Ripor2 Rho family-interacting cell polarization regulator 2 in Rattus norvegicus

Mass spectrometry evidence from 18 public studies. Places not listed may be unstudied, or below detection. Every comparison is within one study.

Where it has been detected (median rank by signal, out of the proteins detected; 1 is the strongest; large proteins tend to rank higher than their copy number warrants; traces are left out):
- PC12 cells: #600 of 2900 (2 studies, 440 to 750)
- skeletal muscle: #790 of 3400 (1 study)
- bone marrow mesenchymal stromal cells: #1200 of 7300 (1 study)
- lung: #1200 of 7600 (2 studies, 500 to 2000)
- kidney: #1100 of 3900 (2 studies, 780 to 1500)
- spinal cord: #1900 of 6700 (2 studies)
- lateral septum: #1700 of 3800 (1 study)
- right atrium: #3000 of 5700 (1 study)
- left atrium: #3100 of 5600 (1 study)
- thymus: #2600 of 3800 (1 study)
- right ventricle: #3400 of 5300 (1 study)
- neurointermediate lobe of pituitary: #4000 of 7000 (1 study)
- left ventricle: #3600 of 5400 (1 study)
- INS-1E cells: #5000 of 10000 (1 study)
- hippocampus: #5600 of 8500 (2 studies, 5300 to 5900)

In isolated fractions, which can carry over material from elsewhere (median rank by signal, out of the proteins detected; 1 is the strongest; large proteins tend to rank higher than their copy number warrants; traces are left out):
- brain, synaptic vesicles: #500 of 3200 (1 study)

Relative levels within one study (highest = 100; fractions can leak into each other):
- testis 100, lung 56, kidney 45, skeletal muscle 34

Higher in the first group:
- 24 h after oleic acid vs before treatment, in lung tissue of rats: 2.5x (n=3)
- ATG5 knockout vs wild type, in rat PC12 cells (total cell lysate): 1.7x (n=3)

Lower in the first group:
- bile acid diet (1% w/w, 10 days) vs control diet, in colonic epithelial cells isolated from male Wistar Munich rats: 1.3x (n=5)
- 1 day of differentiation vs undifferentiated myoblasts, in membrane-enriched fraction of rat L6 myoblast cell line differentiated into myotubes: 1.3x (n=3)
- 3 days of differentiation vs undifferentiated myoblasts, in membrane-enriched fraction of rat L6 myoblast cell line differentiated into myotubes: 1.6x (n=3)
- 7-day myotubes vs undifferentiated myoblasts, in membrane-enriched fraction of rat L6 myoblast cell line differentiated into myotubes: 1.8x (n=3)

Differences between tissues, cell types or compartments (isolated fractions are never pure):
- testis vs kidney, in Rattus norvegicus: 2.3x higher (n=4)